# Rhoptry neck protein 5 (PF3D7_0817700) in Plasmodium falciparum

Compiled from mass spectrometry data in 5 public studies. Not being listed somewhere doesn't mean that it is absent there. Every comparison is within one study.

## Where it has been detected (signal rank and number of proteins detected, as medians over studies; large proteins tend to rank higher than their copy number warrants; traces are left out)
- cultured cells (Plasmodium falciparum with Homo sapiens); rank 350 of 2500 (1 study)
- gametocytes; rank 520 of 4300 (1 study)
- cultured cells; rank 530 of 3500 (3 studies, 170 to 800)
- asexual blood stage (Plasmodium falciparum with Homo sapiens); rank 1500 of 5900 (1 study)